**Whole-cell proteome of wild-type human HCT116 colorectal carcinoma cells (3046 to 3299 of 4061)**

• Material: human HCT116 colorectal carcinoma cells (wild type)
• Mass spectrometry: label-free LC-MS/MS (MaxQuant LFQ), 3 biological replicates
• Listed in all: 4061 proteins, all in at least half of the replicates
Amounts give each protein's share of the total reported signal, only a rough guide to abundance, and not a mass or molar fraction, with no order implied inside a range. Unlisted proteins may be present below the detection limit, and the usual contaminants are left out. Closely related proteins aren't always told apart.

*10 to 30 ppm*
• ACP6, Lysophosphatidic acid phosphatase type 6
• ACYP1, Acylphosphatase-1
• ADI1, Acireductone dioxygenase
• AFG2B, ATPase family gene 2 protein homolog B
• AGO2, Protein argonaute-2
• ARHGAP12, Rho GTPase-activating protein 12
• ARID2, AT-rich interactive domain-containing protein 2
• ARMH3, Armadillo-like helical domain-containing protein 3
• ARPP19, cAMP-regulated phosphoprotein 19
• ARRB1, Beta-arrestin-1
• ARVCF, Splicing regulator ARVCF
• ATP13A1, Endoplasmic reticulum transmembrane helix translocase
• ATP2C1, Calcium-transporting ATPase type 2C member 1
• ATP6V0D1, V-type proton ATPase subunit d 1
• ATP6V1D, V-type proton ATPase subunit D
• ATXN2, Ataxin-2
• AUP1, Lipid droplet-regulating VLDL assembly factor AUP1
• BCAM, Basal cell adhesion molecule
• BCKDHA, 2-oxoisovalerate dehydrogenase subunit alpha, mitochondrial
• BCL7C, B-cell CLL/lymphoma 7 protein family member C
• BICD2, Protein bicaudal D homolog 2
• BIRC6, Dual E2 ubiquitin-conjugating enzyme/E3 ubiquitin-protein ligase BIRC6
• BRD4, Bromodomain-containing protein 4
• CALD1, Caldesmon
• CBX8, Chromobox protein homolog 8
• CCNY, Cyclin-Y
• CDC123, Translation initiation factor eIF2 assembly protein
• CDC23, Cell division cycle protein 23 homolog
• CELF1, CUGBP Elav-like family member 1
• CEP170, Centrosomal protein of 170 kDa
• CEPT1, Choline/ethanolaminephosphotransferase 1
• CFAP298, Cilia- and flagella-associated protein 298
• CFDP1, Craniofacial development protein 1
• CGN, Cingulin
• CKS1B, Cyclin-dependent kinases regulatory subunit 1
• CNOT11, CCR4-NOT transcription complex subunit 11
• CNPY3, Protein canopy homolog 3
• COG7, Conserved oligomeric Golgi complex subunit 7
• COQ3, Ubiquinone biosynthesis O-methyltransferase, mitochondrial
• COQ5, 2-methoxy-6-polyprenyl-1,4-benzoquinol methylase, mitochondrial
• CRELD2, Protein disulfide isomerase CRELD2
• CTSA, Lysosomal protective protein
• CTSL, Procathepsin L
• CUTC, Copper homeostasis protein cutC homolog
• CYP2S1, Cytochrome P450 2S1
• DBR1, Lariat debranching enzyme
• DCUN1D3, DCN1-like protein 3
• DDX28, Probable ATP-dependent RNA helicase DDX28
• DHPS, Deoxyhypusine synthase
• DHX36, ATP-dependent DNA/RNA helicase DHX36
• DNAJC5, DnaJ homolog subfamily C member 5
• DNASE2, Deoxyribonuclease-2-alpha
• DOCK1, Dedicator of cytokinesis protein 1
• DOCK9, Dedicator of cytokinesis protein 9
• DPH2, 2-(3-amino-3-carboxypropyl)histidine synthase subunit 2
• DSC2, Desmocollin-2
• DUS3L, tRNA-dihydrouridine(47) synthase [NAD(P)(+)]-like
• EIF2B5, Translation initiation factor eIF2B subunit epsilon
• EML2, Echinoderm microtubule-associated protein-like 2
• ENOSF1, Mitochondrial enolase superfamily member 1
• EPHB4, Ephrin type-B receptor 4
• EPS15, Epidermal growth factor receptor substrate 15
• EXOC2, Exocyst complex component 2
• EXOG, Nuclease EXOG, mitochondrial
• EXOSC6, Exosome complex component MTR3
• EXOSC9, Exosome complex component RRP45
• FAH, Fumarylacetoacetase
• FAHD2A, Oxaloacetate tautomerase FAHD2A, mitochondrial
• FBXO22, F-box only protein 22
• FCF1, rRNA-processing protein FCF1 homolog
• FKBP8, Peptidyl-prolyl cis-trans isomerase FKBP8
• FNTB, Protein farnesyltransferase subunit beta
• FUCA2, Plasma alpha-L-fucosidase
• GALK1, Galactokinase
• GATD1, Glutamine amidotransferase-like class 1 domain-containing protein 1
• GEMIN2, Gem-associated protein 2
• GGA3, ADP-ribosylation factor-binding protein GGA3
• GMPPA, Mannose-1-phosphate guanylyltransferase regulatory subunit alpha
• GMPPB, Mannose-1-phosphate guanylyltransferase catalytic subunit beta
• GMPR2, GMP reductase 2
• GOLGA7, Golgin subfamily A member 7
• GPATCH4, G patch domain-containing protein 4
• GPATCH8, G patch domain-containing protein 8
• GTF2B, Transcription initiation factor IIB
• HEATR5B, HEAT repeat-containing protein 5B
• HELZ, Probable helicase with zinc finger domain
• HIGD1A, HIG1 domain family member 1A, mitochondrial
• HK2, Hexokinase-2
• HLA-C, HLA class I histocompatibility antigen, C alpha chain
• HMGN5, High mobility group nucleosome-binding domain-containing protein 5
• HPF1, Histone PARylation factor 1
• HSD17B7, 3-keto-steroid reductase/17-beta-hydroxysteroid dehydrogenase 7
• IKBIP, Inhibitor of nuclear factor kappa-B kinase-interacting protein
• ILKAP, Integrin-linked kinase-associated serine/threonine phosphatase 2C
• INPP1, Inositol polyphosphate 1-phosphatase
• IREB2, Iron-responsive element-binding protein 2
• IRF3, Interferon regulatory factor 3
• IRGQ, Immunity-related GTPase family Q protein
• ITCH, E3 ubiquitin-protein ligase Itchy homolog
• ITGA5, Integrin alpha-5
• KNOP1, Lysine-rich nucleolar protein 1
• KYAT3, Kynurenine--oxoglutarate transaminase 3
• LAMB1, Laminin subunit beta-1
• LARP7, La-related protein 7
• LDAH, Lipid droplet-associated hydrolase
• LLGL1, Lethal(2) giant larvae protein homolog 1
• LPGAT1, Acyl-CoA:lysophosphatidylglycerol acyltransferase 1
• MAD1L1, Mitotic spindle assembly checkpoint protein MAD1
• MAN1A2, Mannosyl-oligosaccharide 1,2-alpha-mannosidase IB
• MAPT, Microtubule-associated protein tau
• MARCHF5, E3 ubiquitin-protein ligase MARCHF5
• MARS2, Methionine--tRNA ligase, mitochondrial
• MECR, Enoyl-[acyl-carrier-protein] reductase, mitochondrial
• MED21, Mediator of RNA polymerase II transcription subunit 21
• MED28, Mediator of RNA polymerase II transcription subunit 28
• METTL1, tRNA (guanine-N(7)-)-methyltransferase
• METTL14, N(6)-adenosine-methyltransferase non-catalytic subunit METTL14
• MFAP1, Microfibrillar-associated protein 1
• MFN1, Mitofusin-1
• MOB1B/MOB1A, MOB kinase activator 1B
• MPHOSPH8, M-phase phosphoprotein 8
• MRM1, rRNA methyltransferase 1, mitochondrial
• MRPL17, Large ribosomal subunit protein bL17m
• MRPL30, Large ribosomal subunit protein uL30m
• MRPL43, Large ribosomal subunit protein mL43
• MT-ND4, NADH-ubiquinone oxidoreductase chain 4
• MTHFS, 5-formyltetrahydrofolate cyclo-ligase
• MYADM, Myeloid-associated differentiation marker
• MYO18A, Unconventional myosin-XVIIIa
• NAA20, N-alpha-acetyltransferase 20
• NCAPD3, Condensin-2 complex subunit D3
• NDRG3, Protein NDRG3
• NDUFAF1, Complex I intermediate-associated protein 30, mitochondrial
• NDUFB1, NADH dehydrogenase [ubiquinone] 1 beta subcomplex subunit 1
• NECAP1, Adaptin ear-binding coat-associated protein 1
• NECAP2, Adaptin ear-binding coat-associated protein 2
• NGFR, Tumor necrosis factor receptor superfamily member 16
• NHSL3, NHS-like protein 3
• NIT1, Deaminated glutathione amidase
• NME3, Nucleoside diphosphate kinase 3
• NOB1, RNA-binding protein NOB1
• NOL8, Nucleolar protein 8
• NPTN, Neuroplastin
• NQO2, Ribosyldihydronicotinamide dehydrogenase [quinone]
• NR2F1, COUP transcription factor 1
• NSRP1, Nuclear speckle splicing regulatory protein 1
• NUDT9, ADP-ribose pyrophosphatase, mitochondrial
• NUMB, Protein numb homolog
• NUP42, Nucleoporin NUP42
• OCIAD2, OCIA domain-containing protein 2
• ORC4, Origin recognition complex subunit 4
• OSTF1, Osteoclast-stimulating factor 1
• PALLD, Palladin
• PANK4, 4'-phosphopantetheine phosphatase
• PCM1, Pericentriolar material 1 protein
• PEX3, Peroxisomal biogenesis factor 3
• PHF3, PHD finger protein 3
• PIGK, GPI-anchor transamidase
• PLBD2, Putative phospholipase B-like 2
• PLCG2, 1-phosphatidylinositol 4,5-bisphosphate phosphodiesterase gamma-2
• PLSCR1, Phospholipid scramblase 1
• POLR1E, DNA-directed RNA polymerase I subunit RPA49
• POLR2G, DNA-directed RNA polymerase II subunit RPB7
• POM121, Nuclear envelope pore membrane protein POM 121
• PPOX, Protoporphyrinogen oxidase
• PPP1R2/PPP1R2B, Protein phosphatase inhibitor 2
• PRKACB, cAMP-dependent protein kinase catalytic subunit beta
• PRRC2C, Protein PRRC2C
• PSMG3, Proteasome assembly chaperone 3
• PSMG4, Proteasome assembly chaperone 4
• PTPN6, Tyrosine-protein phosphatase non-receptor type 6
• PTPRG, Receptor-type tyrosine-protein phosphatase gamma
• PUDP, Pseudouridine-5'-phosphatase
• QDPR, Dihydropteridine reductase
• QTRT1, Queuine tRNA-ribosyltransferase catalytic subunit 1
• QTRT2, Queuine tRNA-ribosyltransferase accessory subunit 2
• RAB3B, Ras-related protein Rab-3B
• RAB9A, Ras-related protein Rab-9A
• RBM6, RNA-binding protein 6
• RELA, Transcription factor p65
• RPAP1, RNA polymerase II-associated protein 1
• RPL26/RPL26L1, Large ribosomal subunit protein uL24
• RRP15, RRP15-like protein
• RRP8, Ribosomal RNA-processing protein 8
• SACM1L, Phosphatidylinositol-3-phosphatase SAC1
• SBDS, Ribosome maturation protein SBDS
• SCFD2, Sec1 family domain-containing protein 2
• SCPEP1, Retinoid-inducible serine carboxypeptidase
• SCRN2, Secernin-2
• SCYL2, SCY1-like protein 2
• SDF2, Stromal cell-derived factor 2
• SEC24D, Protein transport protein Sec24D
• SELENOO, Protein adenylyltransferase SelO, mitochondrial
• SETD1A, Histone-lysine N-methyltransferase SETD1A
• SFXN4, Sideroflexin-4
• SGSH, N-sulphoglucosamine sulphohydrolase
• SHC1, SHC-transforming protein 1
• SHOC2, Leucine-rich repeat protein SHOC-2
• SLC38A10, Solute carrier family 38 member 10
• SLK, STE20-like serine/threonine-protein kinase
• SMAD2, Mothers against decapentaplegic homolog 2
• SMC2, Structural maintenance of chromosomes protein 2
• SMG8, Nonsense-mediated mRNA decay factor SMG8
• SNX2, Sorting nexin-2
• SPATS2, Spermatogenesis-associated serine-rich protein 2
• SPC24, Kinetochore protein Spc24
• SPG7, Mitochondrial inner membrane m-AAA protease component paraplegin
• SPPL2A, Signal peptide peptidase-like 2A
• SRSF6, Serine/arginine-rich splicing factor 6
• STAG1, Cohesin subunit SA-1
• STIM1, Stromal interaction molecule 1
• STRBP, Spermatid perinuclear RNA-binding protein
• STRIP1, Striatin-interacting protein 1
• TAB1, TGF-beta-activated kinase 1 and MAP3K7-binding protein 1
• TAF4, Transcription initiation factor TFIID subunit 4
• TAF5, Transcription initiation factor TFIID subunit 5
• TAF6, Transcription initiation factor TFIID subunit 6
• TAF9, Transcription initiation factor TFIID subunit 9
• TAP1, Antigen peptide transporter 1
• TCF20, Transcription factor 20
• TEAD1, Transcriptional enhancer factor TEF-1
• THADA, tRNA (32-2'-O)-methyltransferase regulator THADA
• THOC1, THO complex subunit 1
• TIMM29, Mitochondrial import inner membrane translocase subunit Tim29
• TK1, Thymidine kinase, cytosolic
• TM7SF2, Delta(14)-sterol reductase TM7SF2
• TMTC3, Protein O-mannosyl-transferase TMTC3
• TMUB1, Transmembrane and ubiquitin-like domain-containing protein 1
• TRIAP1, TP53-regulated inhibitor of apoptosis 1
• TRIP13, Pachytene checkpoint protein 2 homolog
• TRIP4, Activating signal cointegrator 1
• TUBGCP2, Gamma-tubulin complex component 2
• UBFD1, Ubiquitin domain-containing protein UBFD1
• UBXN6, UBX domain-containing protein 6
• UFSP2, Ufm1-specific protease 2
• UNG, Uracil-DNA glycosylase
• UXS1, UDP-glucuronic acid decarboxylase 1
• VARS2, Valine--tRNA ligase, mitochondrial
• VPS11, Vacuolar protein sorting-associated protein 11 homolog
• VPS13C, Intermembrane lipid transfer protein VPS13C
• VPS4A, Vacuolar protein sorting-associated protein 4A
• VRK2, Serine/threonine-protein kinase VRK2
• WASL, Actin nucleation-promoting factor WASL
• WBP4, WW domain-binding protein 4
• WDR48, WD repeat-containing protein 48
• WDR6, tRNA (34-2'-O)-methyltransferase regulator WDR6
• WRAP53, Telomerase Cajal body protein 1
• YTHDC1, YTH domain-containing protein 1
• ZFC3H1, Zinc finger C3H1 domain-containing protein
• ZKSCAN1, Zinc finger protein with KRAB and SCAN domains 1
• ZMYM4, Zinc finger MYM-type protein 4
• ZNF143, Zinc finger protein 143
• ZNF185, Zinc finger protein 185
• ZPR1, Zinc finger protein ZPR1